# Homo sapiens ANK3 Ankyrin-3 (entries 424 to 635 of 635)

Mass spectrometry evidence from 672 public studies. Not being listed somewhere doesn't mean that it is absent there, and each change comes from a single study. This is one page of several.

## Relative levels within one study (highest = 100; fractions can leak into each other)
SK-N-AS cells 100, CAL-33 cells 15, HEK293T cells 14, Jurkat cells 4
HEK293T cells 100, HCT116 cells 63, RPE1 cells 44, U2OS cells 16
MCF7 cells 100, SK-MEL-147 cells 17, K562 cells 13, A431 cells 12, down to LPS141 cells 6
HPAC cells 100, Panc 10.05 cells 35, AsPC-1 cells 29, SW1990 cells 14, down to MIA PaCa-2 cells 5
LNCaP cells 100, HEK293 cells 20, K562 cells 7, MCF7 cells 7, down to RKO cells 1
SK-OV-3 cells 100, A2780 cells 49, IGROV1 cells 47, CaOV3 cells 39, down to KURAMOCHI cells 15
MDA-MB-231 cells mitochondria 100, T47D cells mitochondria 59, MCF-12F cells mitochondria 25
MOLM-16 cells 100, K562 cells 23
fractions of HEK293T cells: whole 100, microsomes 53, SEC61b-positive ER membrane vesicles 50

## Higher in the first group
ITM2B knockdown vs control [migrasomes purified from human 786-O renal carcinoma cells]: 1.6× (n=3)
vemurafenib (24 h) vs untreated [human A375 melanoma cells]: 1.8× (n=3)
gefitinib (48 h) vs untreated, both with control siRNA [human A431 epidermoid carcinoma cells]: 1.3× (n=3)
gefitinib (48 h) vs untreated, both with BCL6 siRNA [human A431 epidermoid carcinoma cells]: 1.4× (n=3)
7 days storage vs immediate processing, citrate tube [large extracellular vesicles isolated from blood plasma of healthy adults]: 7.5× (n=3)
high-grade (degraded) vs low-grade (intact) cartilage from the same patients [chondrocytes freshly isolated from knee cartilage of people with osteoarthritis]: 1.3× (n=68)
tazemetostat vs DMSO, wild-type HIV-1 infection [human CD4+ T cells infected in vitro with wild-type HIV-1]: 1.5× (n=6)
14 days of differentiation (PBS) vs undifferentiated [human neural stem cells differentiated in culture for 14 days vs human neural stem cells in culture]: 1.6× (n=3)
60 days of differentiation vs undifferentiated stem cells [human neocortex-derived neuroepithelial stem cell cultures]: 3.3× (n=3)
120 days of differentiation vs undifferentiated stem cells [human neocortex-derived neuroepithelial stem cell cultures]: 2.6× (n=2)
embryoid body differentiation vs undifferentiated stem cells [embryoid bodies differentiated from human HS980 embryonic stem cells vs human HS980 embryonic stem cells]: 1.8× (n=3)
doxycycline-induced EWSR1-FLI1 knockdown vs untreated [human EW-7 Ewing sarcoma cells with doxycycline-inducible EWSR1-FLI1 shRNA]: 2.6× (n=3)
USP18 knockout vs wild type, both treated with IFN [human HAP1 cells]: 2.4× (n=3)
gefitinib-resistant HCC827/GR vs parental HCC827 [human HCC827 lung adenocarcinoma cells]: 1.7× (n=3)
MRPS27 knockout vs wild type [human HEK293 cells]: 2.4× (n=4)
MRPS31 knockout vs wild type [human HEK293 cells]: 1.9× (n=4)
cPDS vs untreated [human HEK293T cells]: 1.6× (n=5)
HNF4A DNA-binding domain deletion vs wild type, at day 9 [hepatic progenitor cells (day 9 of differentiation) derived from human embryonic stem cells]: 2.2× (n=4)
HNF4A DNA-binding domain deletion vs wild type, at day 16 [immature hepatocytes (day 16 of differentiation) derived from human embryonic stem cells]: 2.4× (n=4)
follistatin vs untreated [human embryonic stem cell-derived skeletal muscle myotubes (GENEA016 line) differentiated in culture]: 2.1× (n=3)
25 µM mitragynine (24 h) vs DMSO vehicle [human HT-29 colorectal adenocarcinoma cells]: quantified only in 25 µM mitragynine (n=5)
10 µM DUBTAC A1 (48 h) vs DMSO [human Huh7 cells]: 2.9× (n=3)
Ngn2-induced neurons (18 days) vs hiPSCs [human hiPSC-derived Ngn2-induced neurons vs human hiPSCs]: 3.3× (n=2)
9 days of differentiation vs undifferentiated iPSCs [human iPSC-derived NGN2-induced glial-free excitatory neurons (igNeurons) differentiated from iPSCs]: 2.3× (n=3)
day 40 neurons vs undifferentiated iPSCs [human iPSC-derived NGN2-induced glial-free excitatory neurons (igNeurons) differentiated from iPSCs]: 4× (n=3)
day 7 of neuronal induction vs undifferentiated iPSCs [human iPSC-derived cells carrying doxycycline-inducible NGN2, cultured feeder-free]: 2.3× (n=3)
day 14 of neuronal induction vs undifferentiated iPSCs [human iPSC-derived cells carrying doxycycline-inducible NGN2, cultured feeder-free]: 2× (n=3)
day 60 vs day 5 of maturation, wild type [human iPSC-derived cardiomyocytes]: 9× (n=3)
day 60 vs day 5 of maturation, cTnC D65A mutant [human iPSC-derived cardiomyocytes]: 10× (n=3)
day 14 of neuronal differentiation vs undifferentiated iPSCs [human KOLF2.1J iPSCs differentiated into neurons in culture]: 1.8× (n=5)
day 21 of neuronal differentiation vs undifferentiated iPSCs [human KOLF2.1J iPSCs differentiated into neurons in culture]: 2.2× (n=5)
day 28 of neuronal differentiation vs undifferentiated iPSCs [human KOLF2.1J iPSCs differentiated into neurons in culture]: 2.6× (n=5)
day 9 of differentiation vs day 0 iPSCs [human Ff-I01 iPSCs differentiated into hepatocyte-like cells in 2D culture]: 1.7× (n=3)
day 11 of differentiation vs day 0 iPSCs [human Ff-I01 iPSCs differentiated into hepatocyte-like cells in 2D culture]: 1.8× (n=3)
apical-out suspension culture vs Matrigel culture, both in differentiation medium for 6 days [human jejunal enteroids derived from adult stem cells]: 2.6× (n=4)
pitavastatin (24 h) vs DMSO, in BRAF-inhibitor resistant cells [human K029A melanoma cells]: 1.6× (n=3)
chronic BRAF-inhibitor resistant vs parental, both DMSO-treated [human K029A melanoma cells]: 3.6× (n=3)
severe alcohol-related hepatitis vs healthy liver [RIPA-soluble protein fraction of human liver tissue]: 1.8× (n=11)
bicalutamide-resistant vs parental [human LNCaP prostate cancer cells grown as 3D organoids in matrix]: 1.6× (n=4)
apalutamide-resistant vs parental [human LNCaP prostate cancer cells grown as 3D organoids in matrix]: 2.1× (n=4)
day 15 of differentiation vs day 0, wild type [human LUHMES cells differentiated towards neurons in culture]: 2.4× (n=3)
tamoxifen-resistant (TAMR) vs parental, both serum-starved and unstimulated [human MCF7 breast cancer cells]: 1.6× (n=3)
long-term estrogen deprivation vs parental regular medium [human MCF7 breast cancer cells]: 1.5× (n=3)
day 10 vs day 1 of differentiation, without IGF1 [primary human myotubes differentiated in culture from skeletal muscle myoblasts in serum-free medium]: 9.5× (n=4)
day 10 vs day 1 of differentiation, with IGF1 [primary human myotubes differentiated in culture from skeletal muscle myoblasts in serum-free medium]: 8.8× (n=4)
wheldone (1 µM, 24 h) vs DMSO [human OV81.2 ovarian cancer cells]: 2.1× (n=3)
day 59 duct-like organoids vs day 13 pancreatic progenitors [pancreatic cells differentiated in vitro from human embryonic stem cell line HUES8]: 1.3× (n=3)
long-term zinc treatment vs untreated [human PC-3 prostate cancer cells]: 2.7× (n=3)
ZNF217 knockout vs wild type [human RC-K8 lymphoma cell clones]: 2.6× (n=4)
day 3 vs day 0 of neuronal induction, 2D culture [human ReNcell neural stem cells differentiated into neurons]: 1.5× (n=2)
day 8 vs day 0 of neuronal induction, 2D culture [human ReNcell neural stem cells differentiated into neurons]: 1.7× (n=2)
rosiglitazone vs DMSO (4 days) [in vitro differentiated human SGBS adipocytes]: 2× (n=4)
10 µM TBBPS vs DMSO (4 days) [in vitro differentiated human SGBS adipocytes]: 1.9× (n=4)
rosiglitazone vs DMSO (8 days) [in vitro differentiated human SGBS adipocytes]: 2.3× (n=3)
10 µM TBBPS vs DMSO (8 days) [in vitro differentiated human SGBS adipocytes]: 1.7× (n=4)
10 µM TCBPS vs DMSO (8 days) [in vitro differentiated human SGBS adipocytes]: 1.6× (n=4)
differentiated vs undifferentiated, wild type [human SH-SY5Y neuroblastoma cells]: quantified only in Diff WT (n=3)
2% DMSO vs N2B27 medium without DMSO [human naive pluripotent stem cells differentiated in 2D culture toward trophectoderm]: 1.6×

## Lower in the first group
EBV infection (2 days) vs uninfected [primary B cells isolated from human peripheral blood and cultured]: 2× (n=3)
triple-negative breast tumor vs matched adjacent non-tumor tissue [surgically resected breast tissue from patients with triple-negative breast cancer]: 1.7× (n=9)
alpha variant SARS-CoV-2 (7 days) vs not infected [human Calu-3 lung adenocarcinoma cells]: 1.4× (n=3)
colorectal cancer tumor vs adjacent normal tissue [colon tissue from colorectal cancer patients]: 1.7× (n=45)
colorectal cancer vs adenoma [colorectal carcinoma tissue vs colorectal adenoma tissue]: 1.6× (n=30)
colorectal adenocarcinoma vs matched benign colonic mucosa [colorectal adenocarcinoma tissue of colorectal cancer patients vs colonic mucosa of colorectal cancer patients]: 1.5× (n=15)
embryoid bodies vs iPSCs [embryoid bodies differentiated from human hi12 iPSCs vs human hi12 induced pluripotent stem cells]: 1.6× (n=3)
toxic epidermal necrolysis vs healthy skin [pan-cytokeratin-positive keratinocytes laser-microdissected from FFPE skin biopsies of people]: 1.6× (n=5)
invasive carcinoma vs FOXJ1-negative epithelium [laser-microdissected epithelial cells from human fallopian tube lesions and high-grade serous carcinoma]: 2.3× (n=6)
hypoxia (1% O2, 1 week) vs normoxia (21% O2) [human HEK293 wild-type cells]: 1.5× (n=3)
MG132 vs DMSO in complete medium [human HEK293T cells]: 1.8× (n=4)
MG132 vs DMSO in cysteine-free medium [human HEK293T cells]: 2× (n=4)
dengue virus 2 infection vs mock, in empty-vector control cells [human Huh7.5 hepatoma cells transduced with lentivirus]: 1.7× (n=5)
day 2 vs day 0 of neuronal differentiation [H9 human embryonic stem cells differentiating into induced neurons by NGN2 induction]: 1.6× (n=2)
day 4 vs day 0 of neuronal differentiation [H9 human embryonic stem cells differentiating into induced neurons by NGN2 induction]: 2.4× (n=2)
day 6 vs day 0 of neuronal differentiation [H9 human embryonic stem cells differentiating into induced neurons by NGN2 induction]: 2.8× (n=2)
day 8 vs day 0 of neuronal differentiation [H9 human embryonic stem cells differentiating into induced neurons by NGN2 induction]: 2.7× (n=2); this study has 2 more such comparisons
Crohn's disease vs healthy control [intestinal biopsies (ileum or colon) from newly diagnosed, treatment-naive patients and healthy controls]: 1.8× (n=67)
iPSC-derived endothelial cells (day 21) vs undifferentiated iPSCs [human iPSC-derived endothelial cells vs human induced pluripotent stem cells]: 4.7× (n=3)
day 3 of neuronal differentiation vs undifferentiated iPSCs [human KOLF2.1J iPSCs differentiated into neurons in culture]: 2.3× (n=5)
day 3 vs day 0 of doxycycline-induced NGN3 differentiation [human NGN3-inducible iPSC-derived neurons (NGN3m line) differentiated in culture]: 4.3× (n=3)
day 5 vs day 0 of doxycycline-induced NGN3 differentiation [human NGN3-inducible iPSC-derived neurons (NGN3m line) differentiated in culture]: 12× (n=3)
day 5 vs day 3 of doxycycline-induced NGN3 differentiation [human NGN3-inducible iPSC-derived neurons (NGN3m line) differentiated in culture]: 2.6× (n=3)
day 4 of differentiation vs day 0 iPSCs [human Ff-I01 iPSCs differentiated into hepatocyte-like cells in 2D culture]: 2.1× (n=2)
day 7 of differentiation vs day 0 iPSCs [human Ff-I01 iPSCs differentiated into hepatocyte-like cells in 2D culture]: 1.6× (n=3)
pitavastatin plus GGPP vs pitavastatin alone, in BRAF-inhibitor resistant cells [human K029A melanoma cells]: 1.7× (n=3)
chromophobe renal cell carcinoma tumour vs adjacent healthy kidney tissue [adjacent non-tumour kidney tissue from patients with chromophobe renal cell carcinoma]: 2.7× (n=10)
hepatocellular carcinoma vs intrahepatic cholangiocarcinoma on normal liver [fresh-frozen tumour tissue from patients with liver or bile duct cancers]: 4.7× (n=6)
hepatocellular carcinoma tumor vs adjacent non-tumorous liver [immune cell-depleted cell pellets (tumor, hepatocyte and stromal cells) from liver tissue of patients with hepatocellular carcinoma]: 2.1× (n=29)
lung tumor vs normal tumor-adjacent tissue [lung tissue of non-small cell lung cancer patients]: 2.1× (n=25)
large cell neuroendocrine carcinoma vs adenocarcinoma [early-stage non-small cell lung cancer tumours]: 1.5× (n=10)
TGF-β1 (10 days) vs untreated [human MCF10A cells]: 1.6× (n=2)
ALKAL2 with lorlatinib vs ALKAL2 alone, 24 h [human NB1 neuroblastoma cells]: 1.3× (n=2)
day 120 vs day 40 in hSYN1::dTomato+ neurons [hSYN1::dTomato-positive cells FACS-sorted from telencephalic organoids grown from human H9 dual reporter stem cells]: 2.9× (n=3)
500 nM brequinar (7 days) vs DMSO [human PaTu-8902 pancreatic cancer cells]: 2.1× (n=3)
5 uM brequinar (7 days) vs DMSO [human PaTu-8902 pancreatic cancer cells]: 2× (n=3)
fragile X syndrome vs control [neurons differentiated from human pluripotent stem cells]: 1.5× (n=4)
signet ring carcinoma cells vs non-cancerous epithelial cells [laser-microdissected cells from formalin-fixed prostate tissue of a patient with signet ring cell carcinoma]: 6.5× (n=3)
48 h after enzymatic dissociation vs undissociated monolayer [human induced pluripotent stem cell-derived retinal pigment epithelium monolayers]: 1.5× (n=3)
palbociclib alone (enlarged) vs palbociclib plus Torin1 for 6 days [human RPE1 cells arrested in G1 with palbociclib]: 1.5× (n=3)
enlarged cells vs contact-inhibited cells, both in palbociclib for 6 days [human RPE1 cells arrested in G1 with palbociclib]: 3.6× (n=3)
10 µM TBBPA vs DMSO (8 days) [in vitro differentiated human SGBS adipocytes]: 1.5× (n=4)
lapatinib plus human serum vs lapatinib alone [human SK-BR-3 breast cancer cells]: 1.6× (n=2)
FB23-2 (8 µM, 24 h) vs DMSO [patient-derived SU-DIPGXIII diffuse midline glioma cells]: quantified only in DMSO control (n=3)
TBXT-inhibiting DARPin D4 vs control DARPin E3_5, both with non-targeting sgRNA [human UM-Chor1 chordoma cells expressing Cas9]: 5× (n=3)
TBXT-inhibiting DARPin D4 vs control DARPin E3_5, both with IGFBP3 knockout [human UM-Chor1 chordoma cells expressing Cas9]: 3.8× (n=3)

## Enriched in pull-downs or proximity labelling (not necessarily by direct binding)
FLAG-RSK3 pull-down vs empty FLAG vector pull-down [anti-FLAG pull-downs from human 293GP cells]: quantified only in FLAG-RSK3 (n=3)
COA7-Flag pull-down vs wild-type control, Triton X-100 [anti-FLAG pull-downs from human cultured cells]: 9× (n=3)
BioID2-CRBN pull-down vs control [streptavidin pull-downs of biotinylated proteins from cultured human epithelial cells expressing BioID2 constructs]: 3.5× (n=5)
MIB1-APEX2 vs APEX2-mKate, both uninfected [streptavidin pull-downs of APEX2 proximity-labelled proteins from MIB1 knockout human Hap1 cells stably expressing APEX2 fusion proteins]: 3.5× (n=3)
AXL-BirA-HA pull-down vs BirA-HA alone, both not stimulated [BioID streptavidin pull-downs from human HEK293 cells]: quantified only in AXL bait (n=3)
AXL-BirA-HA pull-down vs BirA-HA alone, both stimulated with GAS6 [BioID streptavidin pull-downs from human HEK293 cells]: quantified only in AXL bait GAS6 (n=3)
EPHB6-BirA*-FLAG pull-down vs YFP-BirA*-FLAG control [streptavidin pull-downs from human Flp-In T-REx HEK293 cells expressing BirA* fusion proteins, treated with tetracycline and biotin]: 12× (n=3)
TurboID-CFTR WT pull-down vs non-transfected cells [streptavidin pull-downs of biotinylated proteins from human HEK293 cells]: quantified only in TurboID-CFTR WT (n=4)
APEX-ABCC4 vs knockout cells without APEX construct, DMSO-treated [streptavidin pull-downs of APEX-ABCC4 proximity labeling in ABCC4-knockout HEK293 cells]: quantified only in ABCC4 DMSO (n=2)
LYN-miniTurbo pull-down vs GFP-miniTurbo, both DMSO [streptavidin pull-downs of miniTurbo proximity labelling in human Flp-In T-REx 293 cells]: 7.4× (n=3)
H1.2 pull-down vs beads only [Strep-tag pull-downs from human HEK293T cell lysate with recombinant H1.2 bait vs Strep-tag pull-downs from human HEK293T cell lysate with no bait protein]: 14× (n=3)
GFP-TRIB2 pull-down vs GFP alone [anti-GFP pull-downs from human HEK293T cells transiently expressing GFP-fusion proteins]: quantified only in TRIB2 (n=3)
APEX2-SEC12 vs APEX2 alone, in parental cells [human 293T cells expressing APEX2 alone or APEX2-tagged ER exit site components]: quantified only in PAR SEC12 (n=4)
APEX2-SEC13 vs APEX2 alone, in parental cells [human 293T cells expressing APEX2 alone or APEX2-tagged ER exit site components]: quantified only in PAR SEC13 (n=4)
APEX2-SEC23B vs APEX2 alone, in parental cells [human 293T cells expressing APEX2 alone or APEX2-tagged ER exit site components]: quantified only in PAR SEC23B (n=4)
APEX2-SEC12 vs APEX2 alone, in TECPR2 mutant cells [human 293T cells expressing APEX2 alone or APEX2-tagged ER exit site components]: quantified only in MUT SEC12 (n=4); this study has 6 more such comparisons
EPHA2-BirA*-FLAG BioID vs YFP-BirA*-FLAG control [streptavidin pull-downs from human HEK293 T-REx cells expressing BirA*-FLAG fusions, induced with tetracycline and treated with biotin]: 12× (n=3)
BirA-alpha-catenin pull-down vs BirA empty vector [streptavidin pull-downs from human HLF hepatocellular carcinoma cells expressing doxycycline-induced BirA-tagged proteins]: 10× (n=3)
MCAM-BirA*-HA pull-down vs Lyn11-BirA*-HA pull-down [BioID streptavidin pull-downs from human melanoma cells]: 2.8× (n=3)
APEX2-CCNF biotinylation with biotin-phenol vs without biotin-phenol [streptavidin pull-downs from human SH-SY5Y cells stably expressing myc-APEX2-CCNF]: quantified only in with biotin-phenol (n=3)
myc-BirA*-TLE3 proximity labelling vs myc-BirA* alone [streptavidin pull-downs from human U2OS cells expressing myc-BirA* constructs]: quantified only in TLE3 bait (n=2)

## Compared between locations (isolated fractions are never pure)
late vs early endosomes, infected without amphotericin B [Homo sapiens A549 cells]: 2.3× lower (n=3)
primary adipocytes vs stromal vascular fraction [Homo sapiens]: 9.5× lower (n=7)
density fraction 4 (endo-lysosomal-enriched EVs) vs fraction 1 (plasma membrane-enriched EVs) [extracellular vesicles isolated by density gradient from postmortem brain tissue of individuals with Alzheimer's disease]: 1.6× higher (n=8)
isolated cerebral vessels vs bulk cortical tissue [cortical brain tissue of healthy adult humans]: 5.3× lower (n=4)
embryonic stem cells vs foreskin fibroblasts [Homo sapiens]: quantified only in hESCs (n=3)
fibroblastic foci vs IPF alveoli [laser-capture microdissected formalin-fixed lung tissue from humans]: 4.3× lower (n=12)
fibroblasts vs iPSCs [Homo sapiens]: 6.4× lower (n=3)
foreskin fibroblasts vs H9 embryonic stem cells [Homo sapiens]: 1.8× lower (n=3)
foreskin fibroblasts vs HS980 embryonic stem cells [Homo sapiens]: 1.3× lower (n=3)
microsomes vs cell lysate [human HEK293T cells expressing cleavable epitope-tagged REEP5]: 1.5× lower (n=3)
microsomes vs cell lysate [human HEK293T cells expressing cleavable epitope-tagged SEC61b]: 1.9× lower (n=3)
HT-29 cells vs iPSCs [Homo sapiens]: 1.6× lower (n=3)
HUVECs vs iPSCs [Homo sapiens]: 18× lower (n=3)
hiPS cells vs HEK293 cells, both carrying inducible KRAB-dCas9 [Homo sapiens]: 3.2× higher (n=3)
islets vs exocrine tissue, non-pregnant [Homo sapiens]: 2.2× lower (n=6)
RKO cells vs iPSCs [Homo sapiens]: 9.3× lower (n=3)
white matter vs cortex in control brain [laser-microdissected formalin-fixed post-mortem human brain tissue]: 1.7× higher (n=3)

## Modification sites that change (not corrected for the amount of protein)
K1029 ubiquitylation (GlyGly on lysine) (Q12955): atrial fibrillation vs sinus rhythm [left atrial appendage tissue of patients undergoing cardiac valve surgery]: 2.3× higher (n=3)
K4147 ubiquitylation (GlyGly on lysine) (Q12955): atrial fibrillation vs sinus rhythm [left atrial appendage tissue of patients undergoing cardiac valve surgery]: 2.1× lower (n=3)
S1405 phosphorylation (Q12955): 10% serum (10 min) vs untreated [human cardiac myocytes (HCM) in culture]: 4.5× lower (n=4)
S1445 phosphorylation (Q12955): 8 days vs 0 min of differentiation [human pluripotent stem cells differentiating into cerebral organoids]: 1.7× higher (n=4)
S1459 phosphorylation (Q12955): bFGF (50 ng/ml, 5 min) vs PBS, both with DMSO pretreatment [human D425 medulloblastoma cells]: 1.4× higher (n=3)
S1459 phosphorylation (Q12955): bFGF (50 ng/ml, 5 min) vs PBS, both with Prostetin pretreatment [human D425 medulloblastoma cells]: 1.4× higher (n=3)
S1459 phosphorylation (Q12955): 10% serum (10 min) vs untreated [human DLD-1 cells]: 3.3× higher (n=4)
S1459 phosphorylation (Q12955): 10% serum (10 min) vs untreated [human HaCaT cells]: 1.9× higher (n=4)
S1459 phosphorylation (Q12955): advanced heart failure vs non-failing control [left ventricle myocardium of adult humans]: 1.6× lower (n=8)
S1459 phosphorylation (Q12955): glucagon vs vehicle [human hepatocellular carcinoma cells, phosphopeptide-enriched]: 3.1× higher (n=4)
S1459 phosphorylation (Q12955): z-VAD-FMK added to carfilzomib vs carfilzomib alone [human MM.1S multiple myeloma cells]: 2× higher (n=3)
S1459 phosphorylation (Q12955): DYRK1B-SFB overexpression (doxycycline, 36 h) vs DYRK1B control line [human RPE1 epithelial cells]: 1.7× higher (n=2)
S1459 phosphorylation (Q12955): 8 days vs 0 min of differentiation [human pluripotent stem cells differentiating into cerebral organoids]: 1.6× higher (n=4)
S1462 phosphorylation (Q12955): 10% serum (10 min) vs untreated [human cardiac myocytes (HCM) in culture]: 1.6× lower (n=4)
S1462 phosphorylation (Q12955): DYRK1B-SFB overexpression (doxycycline, 36 h) vs DYRK1B control line [human RPE1 epithelial cells]: 2.8× higher (n=2)
S1646 phosphorylation (Q12955): 10% serum (10 min) vs untreated [human cardiac myocytes (HCM) in culture]: 3.6× higher (n=4)
S1854 phosphorylation (Q12955): 10% serum (10 min) vs untreated [human cardiac myocytes (HCM) in culture]: 3.3× higher (n=4)
S1898 phosphorylation (Q12955): 10% serum (10 min) vs untreated [human cardiac myocytes (HCM) in culture]: 70× higher (n=4)
S2143 phosphorylation (Q12955): 10% serum (10 min) vs untreated [human cardiac myocytes (HCM) in culture]: 17× higher (n=4)
S2550 phosphorylation (Q12955): 10% serum (10 min) vs untreated [human cardiac myocytes (HCM) in culture]: 2.2× higher (n=4)
S2625 phosphorylation (Q12955): 10% serum (10 min) vs untreated [human cardiac myocytes (HCM) in culture]: 2.1× higher (n=4)
S3575 phosphorylation (Q12955): 10% serum (10 min) vs untreated [human cardiac myocytes (HCM) in culture]: 3.6× lower (n=4)
S39 phosphorylation (Q12955): MRTX1257 (72 h) vs DMSO [human NCI-H358 lung cancer cells]: 1.4× higher (n=4)
S4229 phosphorylation (Q12955): 10% serum (10 min) vs untreated [human cardiac myocytes (HCM) in culture]: 1.5× lower (n=4)
S4229 phosphorylation (Q12955): 10% serum (10 min) vs untreated [human HaCaT cells]: 2.2× lower (n=4)
S4278 phosphorylation (Q12955): 10% serum (10 min) vs untreated [human cardiac myocytes (HCM) in culture]: 3.3× lower (n=4)
S4298 phosphorylation (Q12955): 10% serum (10 min) vs untreated [human BT-474 cells]: 1.6× higher (n=4)
S4298 phosphorylation (Q12955): 10% serum (10 min) vs untreated [human cardiac myocytes (HCM) in culture]: 2.1× higher (n=4)
S4298 phosphorylation (Q12955): 10% serum (10 min) vs untreated [human DLD-1 cells]: 2.8× higher (n=4)
S4298 phosphorylation (Q12955): 10% serum (10 min) vs untreated [human HaCaT cells]: 1.6× higher (n=4)
S4298 phosphorylation (Q12955): advanced heart failure vs non-failing control [left ventricle myocardium of adult humans]: 1.9× higher (n=8)
S4298 phosphorylation (Q12955): EGF 5 nM (10 min) vs unstimulated in LTED cells [human MCF7 breast cancer cells]: 3.8× higher (n=3)
S4298 phosphorylation (Q12955): 10% serum (10 min) vs untreated [human ML-1 cells]: 1.8× higher (n=4)
S4298 phosphorylation (Q12955): GLP-1 (100 nM) vs buffer with 10 mM glucose [human pancreatic islets from an organ donor]: 2.6× lower (n=4)
S4298 phosphorylation (Q12955): trametinib (1 µM, 2 h) vs DMSO [human WM239a melanoma cells stably expressing BRAF V600E]: 4.1× lower (n=4)
S4342 phosphorylation (Q12955): 30 min anti-IgM stimulation vs unstimulated, both with DMSO solvent [human BL-2 Burkitt lymphoma cells]: 2× higher (n=2)
S4342 phosphorylation (Q12955): 10% serum (10 min) vs untreated [human cardiac myocytes (HCM) in culture]: 2.1× higher (n=4)
S4342 phosphorylation (Q12955): 10% serum (10 min) vs untreated [human HaCaT cells]: 1.9× higher (n=4)
S4342 phosphorylation (Q12955): long-term estrogen-deprived (LTED) vs parental, both serum-starved and unstimulated [human MCF7 breast cancer cells]: 4.9× higher (n=3)
S4342 phosphorylation (Q12955): tamoxifen-resistant (TAMR) vs parental, both serum-starved and unstimulated [human MCF7 breast cancer cells]: 6.3× higher (n=3)
S4342 phosphorylation (Q12955): 10% serum (10 min) vs untreated [human ML-1 cells]: 2.3× higher (n=4)
S4342 phosphorylation (Q12955): cisplatin for 24 h vs untreated, V5-CT45 cells [human OVCAR5 ovarian cancer cells]: 6× lower (n=4)
S4342 phosphorylation (Q12955): 8 days vs 0 min of differentiation [human pluripotent stem cells differentiating into cerebral organoids]: 1.8× higher (n=4)
S4350 phosphorylation (Q12955): 10% serum (10 min) vs untreated [human HaCaT cells]: 65× lower (n=4)
S4350 phosphorylation (Q12955): advanced heart failure vs non-failing control [left ventricle myocardium of adult humans]: 2.1× lower (n=8)
S896 phosphorylation (Q12955): okadaic acid vs untreated [human retinal pigment epithelial cells]: 1.3× higher (n=3)
S906 phosphorylation (Q12955): 10% serum (10 min) vs untreated [human cardiac myocytes (HCM) in culture]: 3× higher (n=4)
S913 and/or S916 phosphorylation (Q12955): cisplatin for 24 h vs untreated, V5-CT45 cells [human OVCAR5 ovarian cancer cells]: 4.3× higher (n=4)
S934 phosphorylation (Q12955): 10% serum (10 min) vs untreated [human BT-474 cells]: 1.6× lower (n=4)
S959 phosphorylation (Q12955): DYRK1A(WT)-SFB overexpression vs parental [human RPE-1 retinal pigment epithelial cells]: 2.3× higher (n=4)
T1642 phosphorylation (Q12955): 10% serum (10 min) vs untreated [human cardiac myocytes (HCM) in culture]: 3.8× lower (n=4)
T2909 and/or S2912 and/or S2914 phosphorylation (Q12955): 10% serum (10 min) vs untreated [human cardiac myocytes (HCM) in culture]: 2.1× lower (n=4)
T3041 phosphorylation (Q12955): 10% serum (10 min) vs untreated [human cardiac myocytes (HCM) in culture]: 56× lower (n=4)
T4219 phosphorylation (Q12955): 10% serum (10 min) vs untreated [human cardiac myocytes (HCM) in culture]: 1.7× higher (n=4)
T4258 phosphorylation (Q12955): 4 days vs 0 min of differentiation [human pluripotent stem cells differentiating into cerebral organoids]: 1.3× lower (n=4)
T4258 phosphorylation (Q12955): 8 days vs 0 min of differentiation [human pluripotent stem cells differentiating into cerebral organoids]: 1.4× lower (n=4)
T4332 phosphorylation (Q12955): MRTX1257 (72 h) vs DMSO [human NCI-H358 lung cancer cells]: 1.5× higher (n=4)
T4332 phosphorylation (Q12955): 4 days vs 0 min of differentiation [human pluripotent stem cells differentiating into cerebral organoids]: 1.7× lower (n=4)
T4332 phosphorylation (Q12955): 8 days vs 0 min of differentiation [human pluripotent stem cells differentiating into cerebral organoids]: 1.4× lower (n=4)
Y533 phosphorylation (Q12955): 10% serum (10 min) vs untreated [human cardiac myocytes (HCM) in culture]: 1.5× lower (n=4)
Y930 phosphorylation (Q12955): 10% serum (10 min) vs untreated [human ML-1 cells]: 9.2× lower (n=4)